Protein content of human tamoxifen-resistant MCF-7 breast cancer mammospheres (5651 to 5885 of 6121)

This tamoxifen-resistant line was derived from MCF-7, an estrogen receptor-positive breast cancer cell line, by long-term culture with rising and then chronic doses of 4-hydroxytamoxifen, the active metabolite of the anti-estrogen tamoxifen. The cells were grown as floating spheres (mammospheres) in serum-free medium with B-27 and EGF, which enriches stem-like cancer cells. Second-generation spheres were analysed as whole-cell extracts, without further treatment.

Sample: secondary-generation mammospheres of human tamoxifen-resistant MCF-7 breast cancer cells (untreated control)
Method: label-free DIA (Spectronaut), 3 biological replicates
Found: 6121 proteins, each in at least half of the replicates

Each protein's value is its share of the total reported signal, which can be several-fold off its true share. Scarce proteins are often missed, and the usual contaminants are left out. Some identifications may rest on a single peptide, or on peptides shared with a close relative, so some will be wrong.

{"Rank": 5651, "Gene name": "SETDB1", "Protein name": "Histone-lysine N-methyltransferase SETDB1", "Share (ppm)": 3.4}
{"Rank": 5652, "Gene name": "SOX1", "Protein name": "Transcription factor SOX-1", "Share (ppm)": 3.4}
{"Rank": 5653, "Gene name": "CEP170", "Protein name": "Centrosomal protein of 170 kDa", "Share (ppm)": 3.4}
{"Rank": 5654, "Gene name": "ANKRD49", "Protein name": "Ankyrin repeat domain-containing protein 49", "Share (ppm)": 3.4}
{"Rank": 5655, "Gene name": "EOLA1/EOLA2", "Protein name": "Protein EOLA1", "Share (ppm)": 3.4}
{"Rank": 5656, "Gene name": "AMOTL1", "Protein name": "Angiomotin-like protein 1", "Share (ppm)": 3.3}
{"Rank": 5657, "Gene name": "LACC1", "Protein name": "Purine nucleoside phosphorylase LACC1", "Share (ppm)": 3.3}
{"Rank": 5658, "Gene name": "CIZ1", "Protein name": "Cip1-interacting zinc finger protein", "Share (ppm)": 3.3}
{"Rank": 5659, "Gene name": "ADK", "Protein name": "Adenosine kinase", "Share (ppm)": 3.3}
{"Rank": 5660, "Gene name": "DGLUCY", "Protein name": "D-glutamate cyclase, mitochondrial", "Share (ppm)": 3.3}
{"Rank": 5661, "Gene name": "ANAPC5", "Protein name": "Anaphase-promoting complex subunit 5", "Share (ppm)": 3.3}
{"Rank": 5662, "Gene name": "IFT70A", "Protein name": "Intraflagellar transport protein 70A", "Share (ppm)": 3.3}
{"Rank": 5663, "Gene name": "IFT70B", "Protein name": "Intraflagellar transport protein 70B", "Share (ppm)": 3.3}
{"Rank": 5664, "Gene name": "C4orf33", "Protein name": "UPF0462 protein C4orf33", "Share (ppm)": 3.3}
{"Rank": 5665, "Gene name": "SPRED2", "Protein name": "Sprouty-related, EVH1 domain-containing protein 2", "Share (ppm)": 3.3}
{"Rank": 5666, "Gene name": "PEX11A", "Protein name": "Peroxisomal membrane protein 11A", "Share (ppm)": 3.3}
{"Rank": 5667, "Gene name": "CARD14", "Protein name": "Caspase recruitment domain-containing protein 14", "Share (ppm)": 3.3}
{"Rank": 5668, "Gene name": "ANKHD1-EIF4EBP3", "Protein name": "ANKHD1-EIF4EBP3 readthrough", "Share (ppm)": 3.3}
{"Rank": 5669, "Gene name": "BTBD10", "Protein name": "BTB/POZ domain-containing protein 10", "Share (ppm)": 3.3}
{"Rank": 5670, "Gene name": "TCP11L1", "Protein name": "T-complex protein 11-like protein 1", "Share (ppm)": 3.3}
{"Rank": 5671, "Gene name": "C11orf52", "Protein name": "Uncharacterized protein C11orf52", "Share (ppm)": 3.3}
{"Rank": 5672, "Gene name": "SESN3", "Protein name": "Sestrin-3", "Share (ppm)": 3.3}
{"Rank": 5673, "Gene name": "POFUT2", "Protein name": "GDP-fucose protein O-fucosyltransferase 2", "Share (ppm)": 3.3}
{"Rank": 5674, "Gene name": "ZNF330", "Protein name": "Zinc finger protein 330", "Share (ppm)": 3.3}
{"Rank": 5675, "Gene name": "TAPT1", "Protein name": "Transmembrane anterior posterior transformation protein 1 homolog", "Share (ppm)": 3.3}
{"Rank": 5676, "Gene name": "ENPP7/ENPP4", "Protein name": "Ectonucleotide pyrophosphatase/phosphodiesterase family member 7", "Share (ppm)": 3.3}
{"Rank": 5677, "Gene name": "SPIN3", "Protein name": "Spindlin-3", "Share (ppm)": 3.2}
{"Rank": 5678, "Gene name": "TIGD6", "Protein name": "Tigger transposable element-derived protein 6", "Share (ppm)": 3.2}
{"Rank": 5679, "Gene name": "HNRNPU", "Protein name": "Heterogeneous nuclear ribonucleoprotein U", "Share (ppm)": 3.2}
{"Rank": 5680, "Gene name": "SESTD1", "Protein name": "SEC14 domain and spectrin repeat-containing protein 1", "Share (ppm)": 3.2}
{"Rank": 5681, "Gene name": "SMURF2", "Protein name": "E3 ubiquitin-protein ligase SMURF2", "Share (ppm)": 3.2}
{"Rank": 5682, "Gene name": "ARMC7", "Protein name": "Armadillo repeat-containing protein 7", "Share (ppm)": 3.2}
{"Rank": 5683, "Gene name": "TWSG1", "Protein name": "Twisted gastrulation protein homolog 1", "Share (ppm)": 3.2}
{"Rank": 5684, "Gene name": "EIF1B", "Protein name": "Eukaryotic translation initiation factor 1b", "Share (ppm)": 3.2}
{"Rank": 5685, "Gene name": "ZSWIM7", "Protein name": "Zinc finger SWIM domain-containing protein 7", "Share (ppm)": 3.2}
{"Rank": 5686, "Gene name": "CENPP", "Protein name": "Centromere protein P", "Share (ppm)": 3.2}
{"Rank": 5687, "Gene name": "ARHGEF28", "Protein name": "Rho guanine nucleotide exchange factor 28", "Share (ppm)": 3.2}
{"Rank": 5688, "Gene name": "COQ10B", "Protein name": "Coenzyme Q-binding protein COQ10 homolog B, mitochondrial", "Share (ppm)": 3.2}
{"Rank": 5689, "Gene name": "ZNF146", "Protein name": "Zinc finger protein OZF", "Share (ppm)": 3.2}
{"Rank": 5690, "Gene name": "CADM1", "Protein name": "Cell adhesion molecule 1", "Share (ppm)": 3.2}
{"Rank": 5691, "Gene name": "APAF1", "Protein name": "Apoptotic protease-activating factor 1", "Share (ppm)": 3.2}
{"Rank": 5692, "Gene name": "FRYL", "Protein name": "Protein furry homolog-like", "Share (ppm)": 3.2}
{"Rank": 5693, "Gene name": "SNRNP35", "Protein name": "U11/U12 small nuclear ribonucleoprotein 35 kDa protein", "Share (ppm)": 3.2}
{"Rank": 5694, "Gene name": "CDC7", "Protein name": "Cell division cycle 7-related protein kinase", "Share (ppm)": 3.2}
{"Rank": 5695, "Gene name": "RAI2", "Protein name": "Retinoic acid-induced protein 2", "Share (ppm)": 3.2}
{"Rank": 5696, "Gene name": "KASH5", "Protein name": "Protein KASH5", "Share (ppm)": 3.2}
{"Rank": 5697, "Gene name": "DENND4A", "Protein name": "C-myc promoter-binding protein", "Share (ppm)": 3.2}
{"Rank": 5698, "Gene name": "GLB1L2", "Protein name": "Beta-galactosidase-1-like protein 2", "Share (ppm)": 3.2}
{"Rank": 5699, "Gene name": "NCAPH2", "Protein name": "Condensin-2 complex subunit H2", "Share (ppm)": 3.2}
{"Rank": 5700, "Gene name": "LPCAT2", "Protein name": "Lysophosphatidylcholine acyltransferase 2", "Share (ppm)": 3.2}
{"Rank": 5701, "Gene name": "UGT2B17", "Protein name": "UDP-glucuronosyltransferase 2B17", "Share (ppm)": 3.1}
{"Rank": 5702, "Gene name": "CCDC117", "Protein name": "Coiled-coil domain-containing protein 117", "Share (ppm)": 3.1}
{"Rank": 5703, "Gene name": "TESMIN", "Protein name": "Tesmin", "Share (ppm)": 3.1}
{"Rank": 5704, "Gene name": "RPS2", "Protein name": "40S ribosomal protein S2", "Share (ppm)": 3.1}
{"Rank": 5705, "Gene name": "CRCP", "Protein name": "DNA-directed RNA polymerase III subunit RPC9", "Share (ppm)": 3.1}
{"Rank": 5706, "Gene name": "H3-3A", "Protein name": "Histone H3.3", "Share (ppm)": 3.1}
{"Rank": 5707, "Gene name": "RSPRY1", "Protein name": "RING finger and SPRY domain-containing protein 1", "Share (ppm)": 3.1}
{"Rank": 5708, "Gene name": "IFT122", "Protein name": "Intraflagellar transport protein 122 homolog", "Share (ppm)": 3.1}
{"Rank": 5709, "Gene name": "NUDT6", "Protein name": "Nucleoside diphosphate-linked moiety X motif 6", "Share (ppm)": 3.1}
{"Rank": 5710, "Gene name": "PPP1R16A", "Protein name": "Protein phosphatase 1 regulatory subunit 16A", "Share (ppm)": 3.1}
{"Rank": 5711, "Gene name": "SFR1", "Protein name": "Swi5-dependent recombination DNA repair protein 1 homolog", "Share (ppm)": 3.1}
{"Rank": 5712, "Gene name": "MLLT10", "Protein name": "Protein AF-10", "Share (ppm)": 3.1}
{"Rank": 5713, "Gene name": "DTNB", "Protein name": "Dystrobrevin beta", "Share (ppm)": 3.1}
{"Rank": 5714, "Gene name": "GABBR1", "Protein name": "Gamma-aminobutyric acid type B receptor subunit 1", "Share (ppm)": 3.1}
{"Rank": 5715, "Gene name": "MCF2L", "Protein name": "Guanine nucleotide exchange factor DBS", "Share (ppm)": 3.1}
{"Rank": 5716, "Gene name": "WDR81", "Protein name": "WD repeat-containing protein 81", "Share (ppm)": 3.1}
{"Rank": 5717, "Gene name": "POLB", "Protein name": "DNA polymerase beta", "Share (ppm)": 3.1}
{"Rank": 5718, "Gene name": "FBXO30", "Protein name": "F-box only protein 30", "Share (ppm)": 3}
{"Rank": 5719, "Gene name": "NUDT18", "Protein name": "8-oxo-dGDP phosphatase NUDT18", "Share (ppm)": 3}
{"Rank": 5720, "Gene name": "ZMYM1", "Protein name": "Zinc finger MYM-type protein 1", "Share (ppm)": 3}
{"Rank": 5721, "Gene name": "CRLF1", "Protein name": "Cytokine receptor-like factor 1", "Share (ppm)": 3}
{"Rank": 5722, "Gene name": "TMEM120B", "Protein name": "Transmembrane protein 120B", "Share (ppm)": 3}
{"Rank": 5723, "Gene name": "SLC6A8", "Protein name": "Sodium- and chloride-dependent creatine transporter 1", "Share (ppm)": 3}
{"Rank": 5724, "Gene name": "HIGD2A", "Protein name": "HIG1 domain family member 2A, mitochondrial", "Share (ppm)": 3}
{"Rank": 5725, "Gene name": "SLC25A18", "Protein name": "Mitochondrial glutamate carrier 2", "Share (ppm)": 3}
{"Rank": 5726, "Gene name": "CENPC", "Protein name": "Centromere protein C", "Share (ppm)": 3}
{"Rank": 5727, "Gene name": "TSPYL2", "Protein name": "Testis-specific Y-encoded-like protein 2", "Share (ppm)": 3}
{"Rank": 5728, "Gene name": "HMCN1", "Protein name": "Hemicentin-1", "Share (ppm)": 3}
{"Rank": 5729, "Gene name": "NAPEPLD", "Protein name": "N-acyl-phosphatidylethanolamine-hydrolyzing phospholipase D", "Share (ppm)": 3}
{"Rank": 5730, "Gene name": "SPEN", "Protein name": "Msx2-interacting protein", "Share (ppm)": 3}
{"Rank": 5731, "Gene name": "ANO3", "Protein name": "Anoctamin-3", "Share (ppm)": 3}
{"Rank": 5732, "Gene name": "GLMP", "Protein name": "Glycosylated lysosomal membrane protein", "Share (ppm)": 3}
{"Rank": 5733, "Gene name": "TRIM36", "Protein name": "E3 ubiquitin-protein ligase TRIM36", "Share (ppm)": 3}
{"Rank": 5734, "Gene name": "PIP5K1C", "Protein name": "Phosphatidylinositol 4-phosphate 5-kinase type-1 gamma", "Share (ppm)": 3}
{"Rank": 5735, "Gene name": "HEXD", "Protein name": "Hexosaminidase D", "Share (ppm)": 3}
{"Rank": 5736, "Gene name": "SPART", "Protein name": "Spartin", "Share (ppm)": 3}
{"Rank": 5737, "Gene name": "RBL2", "Protein name": "Retinoblastoma-like protein 2", "Share (ppm)": 3}
{"Rank": 5738, "Gene name": "RFNG", "Protein name": "Beta-1,3-N-acetylglucosaminyltransferase radical fringe", "Share (ppm)": 2.9}
{"Rank": 5739, "Gene name": "OGFRL1", "Protein name": "Opioid growth factor receptor-like protein 1", "Share (ppm)": 2.9}
{"Rank": 5740, "Gene name": "BMAL1", "Protein name": "Basic helix-loop-helix ARNT-like protein 1", "Share (ppm)": 2.9}
{"Rank": 5741, "Gene name": "C19orf53", "Protein name": "Leydig cell tumor 10 kDa protein homolog", "Share (ppm)": 2.9}
{"Rank": 5742, "Gene name": "IFRD2", "Protein name": "Interferon-related developmental regulator 2", "Share (ppm)": 2.9}
{"Rank": 5743, "Gene name": "EXT2", "Protein name": "Exostosin-2", "Share (ppm)": 2.9}
{"Rank": 5744, "Gene name": "GNG13", "Protein name": "Guanine nucleotide-binding protein G(I)/G(S)/G(O) subunit gamma-13", "Share (ppm)": 2.9}
{"Rank": 5745, "Gene name": "SH3GLB1", "Protein name": "Endophilin-B1", "Share (ppm)": 2.9}
{"Rank": 5746, "Gene name": "YIF1A", "Protein name": "Protein YIF1", "Share (ppm)": 2.9}
{"Rank": 5747, "Gene name": "MMRN2", "Protein name": "Multimerin-2", "Share (ppm)": 2.9}
{"Rank": 5748, "Gene name": "MARVELD3", "Protein name": "MARVEL domain-containing protein 3", "Share (ppm)": 2.9}
{"Rank": 5749, "Gene name": "SKOR1", "Protein name": "SKI family transcriptional corepressor 1", "Share (ppm)": 2.9}
{"Rank": 5750, "Gene name": "ZNF467", "Protein name": "Zinc finger protein 467", "Share (ppm)": 2.9}
{"Rank": 5751, "Gene name": "GRAMD1A", "Protein name": "Protein Aster-A", "Share (ppm)": 2.9}
{"Rank": 5752, "Gene name": "LPAR1", "Protein name": "Lysophosphatidic acid receptor 1", "Share (ppm)": 2.9}
{"Rank": 5753, "Gene name": "TANGO6", "Protein name": "Transport and Golgi organization protein 6 homolog", "Share (ppm)": 2.9}
{"Rank": 5754, "Gene name": "SAT2", "Protein name": "Thialysine N-epsilon-acetyltransferase", "Share (ppm)": 2.9}
{"Rank": 5755, "Gene name": "MAP3K4", "Protein name": "Mitogen-activated protein kinase kinase kinase 4", "Share (ppm)": 2.9}
{"Rank": 5756, "Gene name": "SEC31B", "Protein name": "Protein transport protein Sec31B", "Share (ppm)": 2.9}
{"Rank": 5757, "Gene name": "RGL3", "Protein name": "Ral guanine nucleotide dissociation stimulator-like 3", "Share (ppm)": 2.9}
{"Rank": 5758, "Gene name": "ANO8", "Protein name": "Anoctamin-8", "Share (ppm)": 2.9}
{"Rank": 5759, "Gene name": "NSD1", "Protein name": "Histone-lysine N-methyltransferase, H3 lysine-36 specific", "Share (ppm)": 2.8}
{"Rank": 5760, "Gene name": "SIMC1", "Protein name": "SUMO-interacting motif-containing protein 1", "Share (ppm)": 2.8}
{"Rank": 5761, "Gene name": "OGDHL", "Protein name": "2-oxoglutarate dehydrogenase-like, mitochondrial", "Share (ppm)": 2.8}
{"Rank": 5762, "Gene name": "GPSM2", "Protein name": "G-protein-signaling modulator 2", "Share (ppm)": 2.8}
{"Rank": 5763, "Gene name": "RNF220", "Protein name": "E3 ubiquitin-protein ligase RNF220", "Share (ppm)": 2.8}
{"Rank": 5764, "Gene name": "CLOCK", "Protein name": "Circadian locomoter output cycles protein kaput", "Share (ppm)": 2.8}
{"Rank": 5765, "Gene name": "FBXO33", "Protein name": "F-box only protein 33", "Share (ppm)": 2.8}
{"Rank": 5766, "Gene name": "TRIM13", "Protein name": "E3 ubiquitin-protein ligase TRIM13", "Share (ppm)": 2.8}
{"Rank": 5767, "Gene name": "LDAF1", "Protein name": "Lipid droplet assembly factor 1", "Share (ppm)": 2.8}
{"Rank": 5768, "Gene name": "RFX7", "Protein name": "DNA-binding protein RFX7", "Share (ppm)": 2.8}
{"Rank": 5769, "Gene name": "PHLPP1", "Protein name": "PH domain leucine-rich repeat-containing protein phosphatase 1", "Share (ppm)": 2.8}
{"Rank": 5770, "Gene name": "STARD13", "Protein name": "StAR-related lipid transfer protein 13", "Share (ppm)": 2.8}
{"Rank": 5771, "Gene name": "CAMP", "Protein name": "Cathelicidin antimicrobial peptide", "Share (ppm)": 2.8}
{"Rank": 5772, "Gene name": "CDR2L", "Protein name": "Cerebellar degeneration-related protein 2-like", "Share (ppm)": 2.8}
{"Rank": 5773, "Gene name": "MOGS", "Protein name": "Mannosyl-oligosaccharide glucosidase", "Share (ppm)": 2.8}
{"Rank": 5774, "Gene name": "SYT12", "Protein name": "Synaptotagmin-12", "Share (ppm)": 2.8}
{"Rank": 5775, "Gene name": "BCOR", "Protein name": "BCL-6 corepressor", "Share (ppm)": 2.8}
{"Rank": 5776, "Gene name": "KATNB1", "Protein name": "Katanin p80 WD40 repeat-containing subunit B1", "Share (ppm)": 2.8}
{"Rank": 5777, "Gene name": "ADPRM", "Protein name": "Manganese-dependent ADP-ribose/CDP-alcohol diphosphatase", "Share (ppm)": 2.8}
{"Rank": 5778, "Gene name": "UBXN6", "Protein name": "UBX domain-containing protein 6", "Share (ppm)": 2.8}
{"Rank": 5779, "Gene name": "MTHFS", "Protein name": "5-formyltetrahydrofolate cyclo-ligase", "Share (ppm)": 2.8}
{"Rank": 5780, "Gene name": "UGGT2", "Protein name": "UDP-glucose:glycoprotein glucosyltransferase 2", "Share (ppm)": 2.8}
{"Rank": 5781, "Gene name": "AGTPBP1", "Protein name": "Cytosolic carboxypeptidase 1", "Share (ppm)": 2.7}
{"Rank": 5782, "Gene name": "PHAF1", "Protein name": "Phagosome assembly factor 1", "Share (ppm)": 2.7}
{"Rank": 5783, "Gene name": "HMOX2", "Protein name": "Heme oxygenase (biliverdin-producing)", "Share (ppm)": 2.7}
{"Rank": 5784, "Gene name": "MFN1", "Protein name": "Mitofusin-1", "Share (ppm)": 2.7}
{"Rank": 5785, "Gene name": "ASTE1", "Protein name": "Single-strand DNA endonuclease ASTE1", "Share (ppm)": 2.7}
{"Rank": 5786, "Gene name": "NTAN1", "Protein name": "Protein N-terminal asparagine amidohydrolase", "Share (ppm)": 2.7}
{"Rank": 5787, "Gene name": "ARHGEF18", "Protein name": "Rho guanine nucleotide exchange factor 18", "Share (ppm)": 2.7}
{"Rank": 5788, "Gene name": "ZFP3", "Protein name": "Zinc finger protein 3 homolog", "Share (ppm)": 2.7}
{"Rank": 5789, "Gene name": "NES", "Protein name": "Nestin", "Share (ppm)": 2.7}
{"Rank": 5790, "Gene name": "NRBP2", "Protein name": "Nuclear receptor-binding protein 2", "Share (ppm)": 2.7}
{"Rank": 5791, "Gene name": "NACC2", "Protein name": "Nucleus accumbens-associated protein 2", "Share (ppm)": 2.7}
{"Rank": 5792, "Gene name": "CDK4", "Protein name": "Cyclin-dependent kinase 4", "Share (ppm)": 2.7}
{"Rank": 5793, "Gene name": "FAM53C", "Protein name": "Protein FAM53C", "Share (ppm)": 2.7}
{"Rank": 5794, "Gene name": "RASA3", "Protein name": "Ras GTPase-activating protein 3", "Share (ppm)": 2.7}
{"Rank": 5795, "Gene name": "TMED7", "Protein name": "Transmembrane emp24 domain-containing protein 7", "Share (ppm)": 2.7}
{"Rank": 5796, "Gene name": "WDFY3", "Protein name": "WD repeat and FYVE domain-containing protein 3", "Share (ppm)": 2.7}
{"Rank": 5797, "Gene name": "LRP1", "Protein name": "Prolow-density lipoprotein receptor-related protein 1", "Share (ppm)": 2.7}
{"Rank": 5798, "Gene name": "ERCC8", "Protein name": "DNA excision repair protein ERCC-8", "Share (ppm)": 2.7}
{"Rank": 5799, "Gene name": "ZNF277", "Protein name": "Zinc finger protein 277", "Share (ppm)": 2.7}
{"Rank": 5800, "Gene name": "FBXW4", "Protein name": "F-box/WD repeat-containing protein 4", "Share (ppm)": 2.7}
{"Rank": 5801, "Gene name": "ALKBH7", "Protein name": "Alpha-ketoglutarate-dependent dioxygenase alkB homolog 7, mitochondrial", "Share (ppm)": 2.7}
{"Rank": 5802, "Gene name": "FAM25A/FAM25C/FAM25G", "Protein name": "Protein FAM25A", "Share (ppm)": 2.7}
{"Rank": 5803, "Gene name": "AP5B1", "Protein name": "AP-5 complex subunit beta-1", "Share (ppm)": 2.7}
{"Rank": 5804, "Gene name": "NOXA1", "Protein name": "NADPH oxidase activator 1", "Share (ppm)": 2.7}
{"Rank": 5805, "Gene name": "TYW3", "Protein name": "tRNA wybutosine-synthesizing protein 3 homolog", "Share (ppm)": 2.7}
{"Rank": 5806, "Gene name": "ARHGAP29", "Protein name": "Rho GTPase-activating protein 29", "Share (ppm)": 2.7}
{"Rank": 5807, "Gene name": "PLD2", "Protein name": "Phospholipase D2", "Share (ppm)": 2.7}
{"Rank": 5808, "Gene name": "RB1", "Protein name": "Retinoblastoma-associated protein", "Share (ppm)": 2.7}
{"Rank": 5809, "Gene name": "TXNDC11", "Protein name": "Thioredoxin domain-containing protein 11", "Share (ppm)": 2.7}
{"Rank": 5810, "Gene name": "USP40", "Protein name": "Ubiquitin carboxyl-terminal hydrolase 40", "Share (ppm)": 2.7}
{"Rank": 5811, "Gene name": "GKAP1", "Protein name": "G kinase-anchoring protein 1", "Share (ppm)": 2.6}
{"Rank": 5812, "Gene name": "WHR1", "Protein name": "Winged helix repair factor 1", "Share (ppm)": 2.6}
{"Rank": 5813, "Gene name": "FAM107B", "Protein name": "Protein FAM107B", "Share (ppm)": 2.6}
{"Rank": 5814, "Gene name": "KRTCAP3", "Protein name": "Keratinocyte-associated protein 3", "Share (ppm)": 2.6}
{"Rank": 5815, "Gene name": "ZBTB4", "Protein name": "Zinc finger and BTB domain-containing protein 4", "Share (ppm)": 2.6}
{"Rank": 5816, "Gene name": "FAAP100", "Protein name": "Fanconi anemia core complex-associated protein 100", "Share (ppm)": 2.6}
{"Rank": 5817, "Gene name": "APOBEC3F", "Protein name": "DNA dC->dU-editing enzyme APOBEC-3F", "Share (ppm)": 2.6}
{"Rank": 5818, "Gene name": "CDC42BPA", "Protein name": "Serine/threonine-protein kinase MRCK alpha", "Share (ppm)": 2.6}
{"Rank": 5819, "Gene name": "NEDD8", "Protein name": "Ubiquitin-like protein NEDD8", "Share (ppm)": 2.6}
{"Rank": 5820, "Gene name": "ZMIZ2", "Protein name": "Zinc finger MIZ domain-containing protein 2", "Share (ppm)": 2.6}
{"Rank": 5821, "Gene name": "WSB2", "Protein name": "WD repeat and SOCS box-containing protein 2", "Share (ppm)": 2.6}
{"Rank": 5822, "Gene name": "ANKRD13D", "Protein name": "Ankyrin repeat domain-containing protein 13D", "Share (ppm)": 2.6}
{"Rank": 5823, "Gene name": "MZT2B", "Protein name": "Mitotic-spindle organizing protein 2B", "Share (ppm)": 2.6}
{"Rank": 5824, "Gene name": "ZNF552", "Protein name": "Zinc finger protein 552", "Share (ppm)": 2.6}
{"Rank": 5825, "Gene name": "PPFIA1", "Protein name": "Liprin-alpha-1", "Share (ppm)": 2.6}
{"Rank": 5826, "Gene name": "FLOT2", "Protein name": "Flotillin-2", "Share (ppm)": 2.6}
{"Rank": 5827, "Gene name": "IRS2", "Protein name": "Insulin receptor substrate 2", "Share (ppm)": 2.6}
{"Rank": 5828, "Gene name": "GPC6", "Protein name": "Glypican-6", "Share (ppm)": 2.6}
{"Rank": 5829, "Gene name": "CD320", "Protein name": "CD320 antigen", "Share (ppm)": 2.6}
{"Rank": 5830, "Gene name": "BNIP3", "Protein name": "BCL2/adenovirus E1B 19 kDa protein-interacting protein 3", "Share (ppm)": 2.6}
{"Rank": 5831, "Gene name": "RALY", "Protein name": "RNA-binding protein Raly", "Share (ppm)": 2.5}
{"Rank": 5832, "Gene name": "SECISBP2", "Protein name": "Selenocysteine insertion sequence-binding protein 2", "Share (ppm)": 2.5}
{"Rank": 5833, "Gene name": "SREBF1", "Protein name": "Sterol regulatory element-binding protein 1", "Share (ppm)": 2.5}
{"Rank": 5834, "Gene name": "HSH2D", "Protein name": "Hematopoietic SH2 domain-containing protein", "Share (ppm)": 2.5}
{"Rank": 5835, "Gene name": "DFFB", "Protein name": "DNA fragmentation factor subunit beta", "Share (ppm)": 2.5}
{"Rank": 5836, "Gene name": "MARK3", "Protein name": "Non-specific serine/threonine protein kinase", "Share (ppm)": 2.5}
{"Rank": 5837, "Gene name": "PGLYRP2", "Protein name": "N-acetylmuramoyl-L-alanine amidase", "Share (ppm)": 2.5}
{"Rank": 5838, "Gene name": "YY1AP1", "Protein name": "YY1-associated protein 1", "Share (ppm)": 2.5}
{"Rank": 5839, "Gene name": "PRTFDC1", "Protein name": "Phosphoribosyltransferase domain-containing protein 1", "Share (ppm)": 2.5}
{"Rank": 5840, "Gene name": "REPIN1", "Protein name": "DNA-binding protein REPIN1", "Share (ppm)": 2.5}
{"Rank": 5841, "Gene name": "TBC1D22B", "Protein name": "TBC1 domain family member 22B", "Share (ppm)": 2.5}
{"Rank": 5842, "Gene name": "KYAT1", "Protein name": "Kynurenine--oxoglutarate transaminase 1", "Share (ppm)": 2.5}
{"Rank": 5843, "Gene name": "TPCN1", "Protein name": "Two pore channel protein 1", "Share (ppm)": 2.5}
{"Rank": 5844, "Gene name": "MYO10", "Protein name": "Unconventional myosin-X", "Share (ppm)": 2.5}
{"Rank": 5845, "Gene name": "ERCC6", "Protein name": "DNA excision repair protein ERCC-6", "Share (ppm)": 2.5}
{"Rank": 5846, "Gene name": "CRYM", "Protein name": "Ketimine reductase mu-crystallin", "Share (ppm)": 2.5}
{"Rank": 5847, "Gene name": "KANSL3", "Protein name": "KAT8 regulatory NSL complex subunit 3", "Share (ppm)": 2.5}
{"Rank": 5848, "Gene name": "EPG5", "Protein name": "Ectopic P granules protein 5 homolog", "Share (ppm)": 2.5}
{"Rank": 5849, "Gene name": "CENPH", "Protein name": "Centromere protein H", "Share (ppm)": 2.5}
{"Rank": 5850, "Gene name": "DDX10", "Protein name": "Probable ATP-dependent RNA helicase DDX10", "Share (ppm)": 2.5}
{"Rank": 5851, "Gene name": "THNSL2", "Protein name": "Threonine synthase-like 2", "Share (ppm)": 2.5}
{"Rank": 5852, "Gene name": "CHSY1", "Protein name": "Chondroitin sulfate synthase 1", "Share (ppm)": 2.5}
{"Rank": 5853, "Gene name": "ZNF98", "Protein name": "Zinc finger protein 98", "Share (ppm)": 2.5}
{"Rank": 5854, "Gene name": "SLTM", "Protein name": "SAFB-like transcription modulator", "Share (ppm)": 2.5}
{"Rank": 5855, "Gene name": "TSC22D3", "Protein name": "TSC22 domain family protein 3", "Share (ppm)": 2.5}
{"Rank": 5856, "Gene name": "SIAH2", "Protein name": "E3 ubiquitin-protein ligase SIAH2", "Share (ppm)": 2.5}
{"Rank": 5857, "Gene name": "TFPT", "Protein name": "TCF3 fusion partner", "Share (ppm)": 2.5}
{"Rank": 5858, "Gene name": "FCHSD1", "Protein name": "F-BAR and double SH3 domains protein 1", "Share (ppm)": 2.5}
{"Rank": 5859, "Gene name": "IBTK", "Protein name": "Inhibitor of Bruton tyrosine kinase", "Share (ppm)": 2.5}
{"Rank": 5860, "Gene name": "PLXND1", "Protein name": "Plexin-D1", "Share (ppm)": 2.5}
{"Rank": 5861, "Gene name": "KCTD7", "Protein name": "BTB/POZ domain-containing protein KCTD7", "Share (ppm)": 2.4}
{"Rank": 5862, "Gene name": "RBBP7", "Protein name": "Histone-binding protein RBBP7", "Share (ppm)": 2.4}
{"Rank": 5863, "Gene name": "FBXL12", "Protein name": "F-box/LRR-repeat protein 12", "Share (ppm)": 2.4}
{"Rank": 5864, "Gene name": "UFSP1", "Protein name": "Ufm1-specific protease 1", "Share (ppm)": 2.4}
{"Rank": 5865, "Gene name": "GBA2", "Protein name": "Non-lysosomal glucosylceramidase", "Share (ppm)": 2.4}
{"Rank": 5866, "Gene name": "TMC4", "Protein name": "Voltage-gated chloride channel TMC4", "Share (ppm)": 2.4}
{"Rank": 5867, "Gene name": "E9PCH4", "Protein name": "Rap guanine nucleotide exchange factor 6", "Share (ppm)": 2.4}
{"Rank": 5868, "Gene name": "NLRP2", "Protein name": "NACHT, LRR and PYD domains-containing protein 2", "Share (ppm)": 2.4}
{"Rank": 5869, "Gene name": "UPF3A", "Protein name": "Regulator of nonsense transcripts 3A", "Share (ppm)": 2.4}
{"Rank": 5870, "Gene name": "AP1S1", "Protein name": "AP-1 complex subunit sigma-1A", "Share (ppm)": 2.4}
{"Rank": 5871, "Gene name": "SECISBP2L", "Protein name": "Selenocysteine insertion sequence-binding protein 2-like", "Share (ppm)": 2.4}
{"Rank": 5872, "Gene name": "CYBA", "Protein name": "Cytochrome b-245 light chain", "Share (ppm)": 2.4}
{"Rank": 5873, "Gene name": "NMT1", "Protein name": "Glycylpeptide N-tetradecanoyltransferase 1", "Share (ppm)": 2.4}
{"Rank": 5874, "Gene name": "ELMO3", "Protein name": "Engulfment and cell motility protein 3", "Share (ppm)": 2.4}
{"Rank": 5875, "Gene name": "MAST4", "Protein name": "Microtubule-associated serine/threonine-protein kinase 4", "Share (ppm)": 2.4}
{"Rank": 5876, "Gene name": "AKT2", "Protein name": "RAC-beta serine/threonine-protein kinase", "Share (ppm)": 2.4}
{"Rank": 5877, "Gene name": "GTPBP2", "Protein name": "GTP-binding protein 2", "Share (ppm)": 2.4}
{"Rank": 5878, "Gene name": "ACAD11", "Protein name": "Acyl-CoA dehydrogenase family member 11", "Share (ppm)": 2.3}
{"Rank": 5879, "Gene name": "SEPSECS", "Protein name": "O-phosphoseryl-tRNA(Sec) selenium transferase", "Share (ppm)": 2.3}
{"Rank": 5880, "Gene name": "RNF168", "Protein name": "E3 ubiquitin-protein ligase RNF168", "Share (ppm)": 2.3}
{"Rank": 5881, "Gene name": "VN1R5", "Protein name": "Vomeronasal type-1 receptor 5", "Share (ppm)": 2.3}
{"Rank": 5882, "Gene name": "CDK7", "Protein name": "Cyclin-dependent kinase 7", "Share (ppm)": 2.3}
{"Rank": 5883, "Gene name": "TCF20", "Protein name": "Transcription factor 20", "Share (ppm)": 2.3}
{"Rank": 5884, "Gene name": "SGSH", "Protein name": "N-sulphoglucosamine sulphohydrolase", "Share (ppm)": 2.3}
{"Rank": 5885, "Gene name": "ATPSCKMT", "Protein name": "ATP synthase subunit C lysine N-methyltransferase", "Share (ppm)": 2.3}